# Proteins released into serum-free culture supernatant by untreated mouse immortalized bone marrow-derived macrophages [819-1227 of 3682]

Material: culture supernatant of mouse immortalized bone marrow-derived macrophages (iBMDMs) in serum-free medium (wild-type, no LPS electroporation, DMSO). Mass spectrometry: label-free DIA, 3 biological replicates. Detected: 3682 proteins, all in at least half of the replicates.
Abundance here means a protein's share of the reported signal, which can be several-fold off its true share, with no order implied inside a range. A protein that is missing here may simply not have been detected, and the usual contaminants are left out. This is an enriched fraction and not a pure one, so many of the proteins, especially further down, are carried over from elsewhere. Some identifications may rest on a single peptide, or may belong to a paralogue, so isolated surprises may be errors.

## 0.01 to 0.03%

| gene name | accession | protein name |
| --- | --- | --- |
| Abcf1 | Q6P542 | ATP-binding cassette sub-family F member 1 |
| Abi1 | Q8CBW3 | Abl interactor 1 |
| Acadm | P45952 | Medium-chain specific acyl-CoA dehydrogenase, mitochondrial |
| Acadvl | P50544 | Very long-chain specific acyl-CoA dehydrogenase, mitochondrial |
| Acat2 | Q8CAY6 | Acetyl-CoA acetyltransferase, cytosolic |
| Acbd6 | Q9D061 | Acyl-CoA-binding domain-containing protein 6 |
| Acly | Q3V117 | ATP-citrate synthase |
| Aco1 | P28271 | Cytoplasmic aconitate hydratase |
| Actn1 | Q7TPR4 | Alpha-actinin-1 |
| Actr1a | P61164 | Alpha-centractin |
| Adgre1 | Q61549 | Adhesion G protein-coupled receptor E1 |
| Adprh | P54923 | ADP-ribosylhydrolase ARH1 |
| Adprs | Q8CG72 | ADP-ribosylhydrolase ARH3 |
| Ahctf1 | Q8CJF7 | Protein ELYS |
| Ahnak | E9Q616 | AHNAK nucleoprotein (desmoyokin) |
| Aifm1 | Q9Z0X1 | Apoptosis-inducing factor 1, mitochondrial |
| Aimp2 | Q8R010 | Aminoacyl tRNA synthase complex-interacting multifunctional protein 2 |
| Akr1b8 | P45377 | Aldose reductase-related protein 2 |
| Ankfy1 | Q810B6 | Rabankyrin-5 |
| Ankrd17 | Q99NH0 | Ankyrin repeat domain-containing protein 17 |
| Ankrd28 | Q505D1 | Serine/threonine-protein phosphatase 6 regulatory ankyrin repeat subunit A |
| Anxa1 | P10107 | Annexin A1 |
| Anxa4 | P97429 | Annexin A4 |
| Apeh | Q8R146 | Acylamino-acid-releasing enzyme |
| Arcn1 | Q5XJY5 | Coatomer subunit delta |
| Arf3/Arf1 | P61205 | ADP-ribosylation factor 3 |
| Arf5 | P84084 | ADP-ribosylation factor 5 |
| Arfip1 | G5E8V9 | Arfaptin-1 |
| Arhgap1 | Q5FWK3 | Rho GTPase-activating protein 1 |
| Arhgap17 | Q3UIA2 | Rho GTPase-activating protein 17 |
| Arhgap18 | Q8K0Q5 | Rho GTPase-activating protein 18 |
| Arl8b | Q9CQW2 | ADP-ribosylation factor-like protein 8B |
| Asf1b | Q9DAP7 | Histone chaperone ASF1B |
| Atp1b3 | P97370 | Sodium/potassium-transporting ATPase subunit beta-3 |
| Atp5f1c | Q91VR2 | ATP synthase F(1) complex subunit gamma, mitochondrial |
| Atp6ap1 | Q9R1Q9 | V-type proton ATPase subunit S1 |
| Atp6v1g1 | Q9CR51 | V-type proton ATPase subunit G 1 |
| Atxn3 | Q9CVD2 | Ataxin-3 |
| Bax | Q07813 | Apoptosis regulator BAX |
| Bcas2 | Q9D287 | Pre-mRNA-splicing factor SPF27 |
| Bicd2 | Q921C5 | Protein bicaudal D homolog 2 |
| Bin1 | A0A3Q4EBK4 | Bridging integrator 1 |
| Bola1 | Q9D8S9 | BolA-like protein 1 |
| Bola2 | Q8BGS2 | BolA-like protein 2 |
| C3ar1 | O09047 | C3a anaphylatoxin chemotactic receptor |
| Calu | O35887 | Calumenin |
| Camk1d | Q8BW96 | Calcium/calmodulin-dependent protein kinase type 1D |
| Capza2 | P47754 | F-actin-capping protein subunit alpha-2 |
| Cars1 | Q9ER72 | Cysteine--tRNA ligase, cytoplasmic |
| Cbx1 | P83917 | Chromobox protein homolog 1 |
| Ccdc25 | Q78PG9 | Coiled-coil domain-containing protein 25 |
| Cd36 | Q08857 | Platelet glycoprotein 4 |
| Cd44 | P15379 | CD44 antigen |
| Cd68 | P31996 | Macrosialin |
| Cfdp1 | O88271 | Craniofacial development protein 1 |
| Ciao1 | Q99KN2 | Probable cytosolic iron-sulfur protein assembly protein CIAO1 |
| Clip1 | Q922J3 | CAP-Gly domain-containing linker protein 1 |
| Cluh | A0A0R4J140 | Clustered mitochondria protein homolog |
| Cnot1 | Q6ZQ08 | CCR4-NOT transcription complex subunit 1 |
| Cnot2 | Q8C5L3 | CCR4-NOT transcription complex subunit 2 |
| Cnpy2 | Q9QXT0 | Protein canopy homolog 2 |
| Copa | Q8CIE6 | Coatomer subunit alpha |
| Cops8 | Q8VBV7 | COP9 signalosome complex subunit 8 |
| Coro7 | Q9D2V7 | Coronin-7 |
| Cox17 | P56394 | Cytochrome c oxidase copper chaperone |
| Cox5a | P12787 | Cytochrome c oxidase subunit 5A, mitochondrial |
| Cpsf2 | O35218 | Cleavage and polyadenylation specificity factor subunit 2 |
| Cpsf6 | Q6NVF9 | Cleavage and polyadenylation specificity factor subunit 6 |
| Creld2 | Q9CYA0 | Protein disulfide isomerase Creld2 |
| Cryzl1 | Q921W4 | Quinone oxidoreductase-like protein 1 |
| Csf1r | P09581 | Macrophage colony-stimulating factor 1 receptor |
| Cul2 | Q9D4H8 | Cullin-2 |
| Cuta | Q9CQ89 | Protein CutA |
| Cwc15 | Q9JHS9 | Spliceosome-associated protein CWC15 homolog |
| Cwf19l1 | Q8CI33 | CWF19-like protein 1 |
| Cyrib | Q921M7 | CYFIP-related Rac1 interactor B |
| Dazap1 | Q9JII5 | DAZ-associated protein 1 |
| Dctpp1 | Q9QY93 | dCTP pyrophosphatase 1 |
| Ddi2 | A2ADY9 | Protein DDI1 homolog 2 |
| Ddx1 | Q91VR5 | ATP-dependent RNA helicase DDX1 |
| Ddx19a | Q61655 | ATP-dependent RNA helicase DDX19A |
| Ddx21 | Q9JIK5 | Nucleolar RNA helicase 2 |
| Dip2b | Q3UH60 | Disco-interacting protein 2 homolog B |
| Dis3 | Q9CSH3 | Exosome complex exonuclease RRP44 |
| Dlat | Q8BMF4 | Dihydrolipoyllysine-residue acetyltransferase component of pyruvate dehydrogenase complex, mitochondrial |
| Dlst | Q9D2G2 | Dihydrolipoyllysine-residue succinyltransferase component of 2-oxoglutarate dehydrogenase complex, mitochondrial |
| Dnajb11 | Q99KV1 | DnaJ homolog subfamily B member 11 |
| Dnajc7 | Q9QYI3 | DnaJ homolog subfamily C member 7 |
| Dnajc8 | Q6NZB0 | DnaJ homolog subfamily C member 8 |
| Dnase2 | P56542 | Deoxyribonuclease-2-alpha |
| Dnm2 | P39054 | Dynamin-2 |
| Dohh | Q99LN9 | Deoxyhypusine hydroxylase |
| Dr1 | Q91WV0 | Protein Dr1 |
| Drg1 | P32233 | Developmentally-regulated GTP-binding protein 1 |
| Dusp3 | Q9D7X3 | Dual specificity protein phosphatase 3 |
| Dynll1 | P63168 | Dynein light chain 1, cytoplasmic |
| Ech1 | O35459 | Delta(3,5)-Delta(2,4)-dienoyl-CoA isomerase, mitochondrial |
| Edf1 | Q9JMG1 | Endothelial differentiation-related factor 1 |
| Eftud2 | O08810 | 116 kDa U5 small nuclear ribonucleoprotein component |
| Eif2b5 | Q8CHW4 | Translation initiation factor eIF2B subunit epsilon |
| Eif2s2 | Q99L45 | Eukaryotic translation initiation factor 2 subunit 2 |
| Eif3h | Q91WK2 | Eukaryotic translation initiation factor 3 subunit H |
| Eif3k | Q9DBZ5 | Eukaryotic translation initiation factor 3 subunit K |
| Eif4a3 | Q91VC3 | Eukaryotic initiation factor 4A-III |
| Eif4ebp1 | Q60876 | Eukaryotic translation initiation factor 4E-binding protein 1 |
| Eif4g1 | E9PVC5 | Eukaryotic translation initiation factor 4, gamma 1 |
| Eif4g2 | Q62448 | Eukaryotic translation initiation factor 4 gamma 2 |
| Eif5 | P59325 | Eukaryotic translation initiation factor 5 |
| Enoph1 | Q8BGB7 | Enolase-phosphatase E1 |
| Ensa | P60840 | Alpha-endosulfine |
| Erp44 | Q9D1Q6 | Endoplasmic reticulum resident protein 44 |
| Etfa | Q99LC5 | Electron transfer flavoprotein subunit alpha, mitochondrial |
| Etfb | Q9DCW4 | Electron transfer flavoprotein subunit beta |
| Ewsr1 | Q61545 | RNA-binding protein EWS |
| Farsa | Q8C0C7 | Phenylalanine--tRNA ligase alpha subunit |
| Fen1 | Q91Z50 | Flap endonuclease 1 |
| Fermt3 | Q8K1B8 | Fermitin family homolog 3 |
| Fkbp2 | P45878 | Peptidyl-prolyl cis-trans isomerase FKBP2 |
| Frrs1 | A0A0G2JFP4 | Ferric-chelate reductase 1 |
| Ftsj3 | Q9DBE9 | pre-rRNA 2'-O-ribose RNA methyltransferase FTSJ3 |
| Fxr1 | Q61584 | RNA-binding protein FXR1 |
| Fxyd5 | P97808 | FXYD domain-containing ion transport regulator 5 |
| G3bp2 | P97379 | Ras GTPase-activating protein-binding protein 2 |
| Gatad2a | Q8CHY6 | Transcriptional repressor p66 alpha |
| Gba1 | P17439 | Lysosomal acid glucosylceramidase |
| Get3 | O54984 | ATPase GET3 |
| Gla | P51569 | Alpha-galactosidase A |
| Glod4 | Q9CPV4 | Glyoxalase domain-containing protein 4 |
| Gmds | Q8K0C9 | GDP-mannose 4,6 dehydratase |
| Gmfb | Q9CQI3 | Glia maturation factor beta |
| Gmnn | O88513 | Geminin |
| Gnb1 | P62874 | Guanine nucleotide-binding protein G(I)/G(S)/G(T) subunit beta-1 |
| Gnl3 | Q8CI11 | Guanine nucleotide-binding protein-like 3 |
| Grpel1 | Q99LP6 | GrpE protein homolog 1, mitochondrial |
| Grsf1 | Q8C5Q4 | G-rich sequence factor 1 |
| Grwd1 | Q810D6 | Glutamate-rich WD repeat-containing protein 1 |
| Gstm1 | P10649 | Glutathione S-transferase Mu 1 |
| Gtf2b | P62915 | Transcription initiation factor IIB |
| Gtf2f1 | Q3THK3 | General transcription factor IIF subunit 1 |
| H2-D1 | P01899 | H-2 class I histocompatibility antigen, D-B alpha chain |
| H2-Ea | P01904 | H-2 class II histocompatibility antigen, E-D alpha chain |
| H6pd | Q8CFX1 | GDH/6PGL endoplasmic bifunctional protein |
| Hadhb | Q99JY0 | Trifunctional enzyme subunit beta, mitochondrial |
| Hexa | P29416 | Beta-hexosaminidase subunit alpha |
| Hexb | P20060 | Beta-hexosaminidase subunit beta |
| Hikeshi | Q9DD02 | Protein Hikeshi |
| Hmbs | P22907 | Porphobilinogen deaminase |
| Hmgcs1 | Q8JZK9 | Hydroxymethylglutaryl-CoA synthase, cytoplasmic |
| Hmgn1 | P18608 | Non-histone chromosomal protein HMG-14 |
| Hnrnpa0 | Q9CX86 | Heterogeneous nuclear ribonucleoprotein A0 |
| Hnrnpdl | Q9Z130 | Heterogeneous nuclear ribonucleoprotein D-like |
| Hnrnpm | Q9D0E1 | Heterogeneous nuclear ribonucleoprotein M |
| Hnrnpul2 | Q00PI9 | Heterogeneous nuclear ribonucleoprotein U-like protein 2 |
| Hspa14 | Q99M31 | Heat shock 70 kDa protein 14 |
| Hspa1b/Hspa1a | P17879 | Heat shock 70 kDa protein 1B |
| Idh2 | P54071 | Isocitrate dehydrogenase [NADP], mitochondrial |
| Idi1 | P58044 | Isopentenyl-diphosphate Delta-isomerase 1 |
| Igbp1 | Q61249 | Immunoglobulin-binding protein 1 |
| Igf2r | Q07113 | Cation-independent mannose-6-phosphate receptor |
| Il5ra | A0A0N4SUU4 | Interleukin 5 receptor, alpha |
| Impdh1 | P50096 | Inosine-5'-monophosphate dehydrogenase 1 |
| Isca2 | Q9DCB8 | Iron-sulfur cluster assembly 2 homolog, mitochondrial |
| Itga4 | Q00651 | Integrin alpha-4 |
| Kif11 | Q6P9P6 | Kinesin-like protein KIF11 |
| Kif15 | Q6P9L6 | Kinesin-like protein KIF15 |
| Klk8 | Q61955 | Kallikrein-8 |
| Kntc1 | Q8C3Y4 | Kinetochore-associated protein 1 |
| Kpna3 | O35344 | Importin subunit alpha-4 |
| Lamp2 | P17047 | Lysosome-associated membrane glycoprotein 2 |
| Lamtor5 | Q9D1L9 | Ragulator complex protein LAMTOR5 |
| Larp1 | Q6ZQ58 | La-related protein 1 |
| Ldlr | P35951 | Low-density lipoprotein receptor |
| Lipa | Q9Z0M5 | Lysosomal acid lipase/cholesteryl ester hydrolase |
| Lnpep | Q8C129 | Leucyl-cystinyl aminopeptidase |
| Lrrc40 | Q9CRC8 | Leucine-rich repeat-containing protein 40 |
| Lrrc59 | Q922Q8 | Leucine-rich repeat-containing protein 59 |
| Lsm12 | Q9D0R8 | Protein LSM12 |
| Lsm14a | Q8K2F8 | Protein LSM14 homolog A |
| Lsm3 | P62311 | U6 snRNA-associated Sm-like protein LSm3 |
| Lsm4 | Q9QXA5 | U6 snRNA-associated Sm-like protein LSm4 |
| Lsm7 | Q9CQQ8 | U6 snRNA-associated Sm-like protein LSm7 |
| Lyz1 | P17897 | Lysozyme C-1 |
| Lyz2 | P08905 | Lysozyme C-2 |
| Manba | A0A0R4J092 | Beta-mannosidase |
| Map2k1 | P31938 | Dual specificity mitogen-activated protein kinase kinase 1 |
| Mapk1 | P63085 | Mitogen-activated protein kinase 1 |
| Mapk1ip1l | Q8BH93 | MAPK-interacting and spindle-stabilizing protein-like |
| Mapk3 | Q63844 | Mitogen-activated protein kinase 3 |
| Mapre1 | Q61166 | Microtubule-associated protein RP/EB family member 1 |
| Max | P28574 | Protein max |
| Mcm2 | P97310 | DNA replication licensing factor MCM2 |
| Mcm5 | P49718 | DNA replication licensing factor MCM5 |
| Mcm6 | P97311 | DNA replication licensing factor MCM6 |
| Me2 | Q99KE1 | NAD-dependent malic enzyme, mitochondrial |
| Mef2c | Q8CFN5 | Myocyte-specific enhancer factor 2C |
| Memo1 | Q91VH6 | Protein MEMO1 |
| Metap2 | O08663 | Methionine aminopeptidase 2 |
| Mri1 | Q9CQT1 | Methylthioribose-1-phosphate isomerase |
| Mthfd1l | Q3V3R1 | Monofunctional C1-tetrahydrofolate synthase, mitochondrial |
| Mybbp1a | Q7TPV4 | Myb-binding protein 1A |
| Myg1 | Q9JK81 | MYG1 exonuclease |
| Naa15 | G3X8Y3 | N(alpha)-acetyltransferase 15, NatA auxiliary subunit |
| Naa50 | Q6PGB6 | N-alpha-acetyltransferase 50 |
| Nadk | P58058 | NAD kinase |
| Nadk2 | Q8C5H8 | NAD kinase 2, mitochondrial |
| Nans | Q99J77 | N-acetylneuraminate-9-phosphate synthase |
| Naxe | Q8K4Z3 | NAD(P)H-hydrate epimerase |
| Ncapg | E9PWG6 | Non-SMC condensin I complex, subunit G |
| Ncaph | Q8C156 | Condensin complex subunit 2 |
| Ncf4 | P97369 | Neutrophil cytosol factor 4 |
| Nedd8 | P29595 | Ubiquitin-like protein NEDD8 |
| Nemf | Q8CCP0 | Ribosome quality control complex subunit NEMF |
| Nfu1 | Q9QZ23 | NFU1 iron-sulfur cluster scaffold homolog, mitochondrial |
| Nit2 | Q9JHW2 | Omega-amidase NIT2 |
| Nle1 | Q8VEJ4 | Notchless protein homolog 1 |
| Nmt1 | O70310 | Glycylpeptide N-tetradecanoyltransferase 1 |
| Nob1 | Q8BW10 | RNA-binding protein NOB1 |
| Nop10 | Q9CQS2 | H/ACA ribonucleoprotein complex subunit 3 |
| Nop16 | Q9CPT5 | Nucleolar protein 16 |
| Nop53 | Q8BK35 | Ribosome biogenesis protein NOP53 |
| Npepps | Q11011 | Puromycin-sensitive aminopeptidase |
| Nptn | P97300 | Neuroplastin |
| Nsun2 | Q1HFZ0 | RNA cytosine C(5)-methyltransferase NSUN2 |
| Nucb1 | Q02819 | Nucleobindin-1 |
| Nucks1 | Q80XU3 | Nuclear ubiquitous casein and cyclin-dependent kinase substrate 1 |
| Nudcd2 | Q9CQ48 | NudC domain-containing protein 2 |
| Nup214 | Q80U93 | Nuclear pore complex protein Nup214 |
| Nxt1 | Q9QZV9 | NTF2-related export protein 1 |
| Oat | P29758 | Ornithine aminotransferase, mitochondrial |
| Otub1 | Q7TQI3 | Ubiquitin thioesterase OTUB1 |
| Otud6b | Q8K2H2 | Deubiquitinase OTUD6B |
| Pabpn1 | Q8CCS6 | Polyadenylate-binding protein 2 |
| Pafah1b1 | P63005 | Platelet-activating factor acetylhydrolase IB subunit beta |
| Pafah1b2 | Q61206 | Platelet-activating factor acetylhydrolase IB subunit alpha2 |
| Pbk | Q9JJ78 | Lymphokine-activated killer T-cell-originated protein kinase |
| Pcyt2 | Q922E4 | Ethanolamine-phosphate cytidylyltransferase |
| Pdhb | Q9D051 | Pyruvate dehydrogenase E1 component subunit beta, mitochondrial |
| Pepd | Q11136 | Xaa-Pro dipeptidase |
| Pfas | Q5SUR0 | Phosphoribosylformylglycinamidine synthase |
| Pfkp | Q9WUA3 | ATP-dependent 6-phosphofructokinase, platelet type |
| Pgm2 | Q7TSV4 | Phosphopentomutase |
| Phb1 | P67778 | Prohibitin 1 |
| Phf5a | P83870 | PHD finger-like domain-containing protein 5A |
| Phpt1 | Q9DAK9 | 14 kDa phosphohistidine phosphatase |
| Phyhd1 | D6RIQ3 | Phytanoyl-CoA dioxygenase domain-containing protein 1 |
| Picalm | Q7M6Y3 | Phosphatidylinositol-binding clathrin assembly protein |
| Pin1 | Q9QUR7 | Peptidyl-prolyl cis-trans isomerase NIMA-interacting 1 |
| Pitpna | P53810 | Phosphatidylinositol transfer protein alpha isoform |
| Plaa | P27612 | Phospholipase A-2-activating protein |
| Plod2 | Q9R0B9 | Procollagen-lysine,2-oxoglutarate 5-dioxygenase 2 |
| Plpbp | Q9Z2Y8 | Pyridoxal phosphate homeostasis protein |
| Pls3 | Q99K51 | Plastin-3 |
| Pnp | P23492 | Purine nucleoside phosphorylase |
| Polr1a | O35134 | DNA-directed RNA polymerase I subunit RPA1 |
| Polr1f | Q78WZ7 | DNA-directed RNA polymerase I subunit RPA43 |
| Polr2a | P08775 | DNA-directed RNA polymerase II subunit RPB1 |
| Polr2e | Q80UW8 | DNA-directed RNA polymerases I, II, and III subunit RPABC1 |
| Polr2f | P61219 | DNA-directed RNA polymerases I, II, and III subunit RPABC2 |
| Polr2h | Q923G2 | DNA-directed RNA polymerases I, II, and III subunit RPABC3 |
| Polr2m | A0A3B2WBC6 | Polymerase (RNA) II (DNA directed) polypeptide M |
| Ppfibp2 | O35711 | Liprin-beta-2 |
| Ppif | Q99KR7 | Peptidyl-prolyl cis-trans isomerase F, mitochondrial |
| Ppp1ca | P62137 | Serine/threonine-protein phosphatase PP1-alpha catalytic subunit |
| Ppp1cc | P63087 | Serine/threonine-protein phosphatase PP1-gamma catalytic subunit |
| Ppp1r2 | Q9DCL8 | Protein phosphatase inhibitor 2 |
| Ppp1r7 | Q3UM45 | Protein phosphatase 1 regulatory subunit 7 |
| Ppp3cb | P48453 | Serine/threonine-protein phosphatase 2B catalytic subunit beta isoform |
| Ppp5c | Q60676 | Serine/threonine-protein phosphatase 5 |
| Pqbp1 | Q91VJ5 | Polyglutamine-binding protein 1 |
| Prdx5 | P99029 | Peroxiredoxin-5, mitochondrial |
| Prkacb | P68181 | cAMP-dependent protein kinase catalytic subunit beta |
| Prmt3 | Q922H1 | Protein arginine N-methyltransferase 3 |
| Prorsd1 | Q9D820 | Prolyl-tRNA synthetase associated domain-containing protein 1 |
| Prps1 | Q9D7G0 | Ribose-phosphate pyrophosphokinase 1 |
| Prpsap2 | Q8R574 | Phosphoribosyl pyrophosphate synthase-associated protein 2 |
| Psmb2 | Q9R1P3 | Proteasome subunit beta type-2 |
| Psmd1 | Q3TXS7 | 26S proteasome non-ATPase regulatory subunit 1 |
| Psmd6 | Q99JI4 | 26S proteasome non-ATPase regulatory subunit 6 |
| Psmd8 | Q9CX56 | 26S proteasome non-ATPase regulatory subunit 8 |
| Psme1 | P97371 | Proteasome activator complex subunit 1 |
| Psmg1 | Q9JK23 | Proteasome assembly chaperone 1 |
| Ptgr3 | Q8BGC4 | Prostaglandin reductase-3 |
| Ptprc | P06800 | Receptor-type tyrosine-protein phosphatase C |
| Pura | P42669 | Transcriptional activator protein Pur-alpha |
| Rab11b/Rab11a | P46638 | Ras-related protein Rab-11B |
| Rab1a | P62821 | Ras-related protein Rab-1A |
| Rab5c | P35278 | Ras-related protein Rab-5C |
| Rab7a | P51150 | Ras-related protein Rab-7a |
| Rac2 | Q05144 | Ras-related C3 botulinum toxin substrate 2 |
| Rap1a | P62835 | Ras-related protein Rap-1A |
| Rbbp5 | Q8BX09 | Retinoblastoma-binding protein 5 |
| Rbbp6 | P97868 | E3 ubiquitin-protein ligase RBBP6 |
| Rbmx | Q9WV02 | RNA-binding motif protein, X chromosome |
| Rbpj | P31266 | Recombining binding protein suppressor of hairless |
| Rcc1 | Q8VE37 | Regulator of chromosome condensation |
| Rexo2 | Q9D8S4 | Oligoribonuclease, mitochondrial |
| Rhoa | Q9QUI0 | Transforming protein RhoA |
| Rhog | P84096 | Rho-related GTP-binding protein RhoG |
| Riox1 | Q9JJF3 | Ribosomal oxygenase 1 |
| Rpa2 | Q62193 | Replication protein A 32 kDa subunit |
| Rpa3 | Q9CQ71 | Replication protein A 14 kDa subunit |
| Rrp9 | Q91WM3 | U3 small nucleolar RNA-interacting protein 2 |
| Rtcb | Q99LF4 | RNA-splicing ligase RtcB homolog |
| Sap18 | O55128 | Histone deacetylase complex subunit SAP18 |
| Sars2 | Q9JJL8 | Serine--tRNA ligase, mitochondrial |
| Sart3 | Q9JLI8 | Spliceosome associated factor 3, U4/U6 recycling protein |
| Sash3 | Q8K352 | SAM and SH3 domain-containing protein 3 |
| Scp2 | P32020 | Sterol carrier protein 2 |
| Sdcbp | O08992 | Syntenin-1 |
| Sdf2l1 | Q9ESP1 | Stromal cell-derived factor 2-like protein 1 |
| Sec13 | Q9D1M0 | Protein SEC13 homolog |
| Sema4d | O09126 | Semaphorin-4D |
| Sf3a2 | G3UVU2 | Splicing factor 3a, subunit 2 |
| Sf3b1 | G5E866 | Splicing factor 3b, subunit 1 |
| Sf3b2 | Q3UJB0 | Splicing factor 3B subunit 2 |
| Sgta | Q8BJU0 | Small glutamine-rich tetratricopeptide repeat-containing protein alpha |
| Shtn1 | Q8K2Q9 | Shootin-1 |
| Skap2 | Q3UND0 | Src kinase-associated phosphoprotein 2 |
| Skp1 | Q9WTX5 | S-phase kinase-associated protein 1 |
| Slain2 | Q8CI08 | SLAIN motif-containing protein 2 |
| Slc25a3 | Q8VEM8 | Solute carrier family 25 member 3 |
| Slc3a2 | P10852 | Amino acid transporter heavy chain SLC3A2 |
| Slx9 | P58468 | Ribosome biogenesis protein SLX9 homolog |
| Smarca5 | Q91ZW3 | SWI/SNF-related matrix-associated actin-dependent regulator of chromatin subfamily A member 5 |
| Smarcb1 | Q9Z0H3 | SWI/SNF-related matrix-associated actin-dependent regulator of chromatin subfamily B member 1 |
| Smc1a | Q9CU62 | Structural maintenance of chromosomes protein 1A |
| Smc3 | Q9CW03 | Structural maintenance of chromosomes protein 3 |
| Smc4 | Q8CG47 | Structural maintenance of chromosomes protein 4 |
| Snrpa1 | P57784 | U2 small nuclear ribonucleoprotein A' |
| Snrpb2 | Q9CQI7 | U2 small nuclear ribonucleoprotein B'' |
| Snrpf | P62307 | Small nuclear ribonucleoprotein F |
| Snu13 | Q9D0T1 | NHP2-like protein 1 |
| Snw1 | A0A0B4J1E2 | SNW domain-containing protein 1 |
| Snx2 | Q9CWK8 | Sorting nexin-2 |
| Snx27 | Q3UHD6 | Sorting nexin-27 |
| Sord | Q64442 | Sorbitol dehydrogenase |
| Sorl1 | O88307 | Sortilin-related receptor |
| Sptbn1 | Q62261 | Spectrin beta chain, non-erythrocytic 1 |
| Sqstm1 | Q64337 | Sequestosome-1 |
| Sri | Q6P069 | Sorcin |
| Srp54 | P14576 | Signal recognition particle subunit SRP54 |
| Srsf3 | P84104 | Serine/arginine-rich splicing factor 3 |
| Srsf7 | Q8BL97 | Serine/arginine-rich splicing factor 7 |
| Ss18 | Q62280 | Protein SSXT |
| Stam2 | O88811 | Signal transducing adapter molecule 2 |
| Stap1 | Q9JM90 | Signal-transducing adaptor protein 1 |
| Supt16h | Q920B9 | FACT complex subunit SPT16 |
| Supt5h | O55201 | Transcription elongation factor SPT5 |
| Szrd1 | Q6NXN1 | SUZ RNA-binding domain-containing |
| Tardbp | Q921F2 | TAR DNA-binding protein 43 |
| Tbca | P48428 | Tubulin-specific chaperone A |
| Tbcb | Q9D1E6 | Tubulin-folding cofactor B |
| Tcirg1 | Q9JHF5 | V-type proton ATPase subunit a |
| Tfg | Q9Z1A1 | TFG protein |
| Thoc3 | Q8VE80 | THO complex subunit 3 |
| Thoc6 | Q5U4D9 | THO complex subunit 6 homolog |
| Tigar | Q8BZA9 | Fructose-2,6-bisphosphatase TIGAR |
| Timm13 | P62075 | Mitochondrial import inner membrane translocase subunit Tim13 |
| Tnfrsf1b | P25119 | Tumor necrosis factor receptor superfamily member 1B |
| Tpd52 | E9PUA7 | Tumor protein D52 |
| Tpd52l2 | Q9CYZ2 | Tumor protein D54 |
| Tpp1 | O89023 | Tripeptidyl-peptidase 1 |
| Tpr | Q7M739 | Nucleoprotein TPR |
| Trap1 | Q9CQN1 | Heat shock protein 75 kDa, mitochondrial |
| Trem2 | Q99NH8 | Triggering receptor expressed on myeloid cells 2 |
| Trmt112 | Q9DCG9 | Multifunctional methyltransferase subunit TRM112-like protein |
| Tsc22d4 | Q9EQN3 | TSC22 domain family protein 4 |
| Tsr2 | Q8C8T8 | Pre-rRNA-processing protein TSR2 homolog |
| Ttc1 | Q91Z38 | Tetratricopeptide repeat protein 1 |
| Tufm | Q8BFR5 | Elongation factor Tu, mitochondrial |
| Twf2 | Q9Z0P5 | Twinfilin-2 |
| Tyms | P07607 | Thymidylate synthase |
| U2af2 | P26369 | Splicing factor U2AF 65 kDa subunit |
| Uap1l1 | Q3TW96 | UDP-N-acetylhexosamine pyrophosphorylase-like protein 1 |
| Uba6 | Q8C7R4 | Ubiquitin-like modifier-activating enzyme 6 |
| Ubap2l | Q80X50 | Ubiquitin-associated protein 2-like |
| Ube2c | Q9D1C1 | Ubiquitin-conjugating enzyme E2 C |
| Ube2m | P61082 | NEDD8-conjugating enzyme Ubc12 |
| Ube2o | Q6ZPJ3 | (E3-independent) E2 ubiquitin-conjugating enzyme UBE2O |
| Ubl5 | Q9EPV8 | Ubiquitin-like protein 5 |
| Ubqln1 | Q8R317 | Ubiquilin-1 |
| Ubqln4 | Q99NB8 | Ubiquilin-4 |
| Ubr4 | A2AN08 | E3 ubiquitin-protein ligase UBR4 |
| Uchl5 | Q9WUP7 | Ubiquitin carboxyl-terminal hydrolase isozyme L5 |
| Ugp2 | Q91ZJ5 | UTP--glucose-1-phosphate uridylyltransferase |
| Uhrf1 | Q8VDF2 | E3 ubiquitin-protein ligase UHRF1 |
| Umps | P13439 | Uridine 5'-monophosphate synthase |
| Unc119 | Q9Z2R6 | Protein unc-119 homolog A |
| Unc119b | Q8C4B4 | Protein unc-119 homolog B |
| Uqcrfs1 | Q9CR68 | Cytochrome b-c1 complex subunit Rieske, mitochondrial |
| Usp15 | Q8R5H1 | Ubiquitin carboxyl-terminal hydrolase 15 |
| Usp19 | Q3UJD6 | Ubiquitin carboxyl-terminal hydrolase 19 |
| Usp7 | Q6A4J8 | Ubiquitin carboxyl-terminal hydrolase 7 |
| Usp8 | Q80U87 | Ubiquitin carboxyl-terminal hydrolase 8 |
| Usp9x | P70398 | Ubiquitin carboxyl-terminal hydrolase 9X |
| Vasp | P70460 | Vasodilator-stimulated phosphoprotein |
| Vav1 | P27870 | Proto-oncogene vav |
| Vdac2 | Q60930 | Non-selective voltage-gated ion channel VDAC2 |
| Vma22 | Q8VE99 | Vacuolar ATPase assembly protein VMA22 |
| Vps29 | Q9QZ88 | Vacuolar protein sorting-associated protein 29 |
| Wdr12 | Q9JJA4 | Ribosome biogenesis protein WDR12 |
| Wdr55 | Q9CX97 | WD repeat-containing protein 55 |
| Xpnpep1 | Q3UE92 | X-prolyl aminopeptidase (aminopeptidase P) 1, soluble |
| Xpo1 | Q6P5F9 | Exportin-1 |
| Xpo7 | Q9EPK7 | Exportin-7 |
| Xpot | A0A1W2P7Q6 | Exportin-T |
| Zbtb8os | Q505B7 | Protein archease |
| Znf706 | Q9D115 | Zinc finger protein 706 |
| Znrd2 | P56873 | Protein ZNRD2 |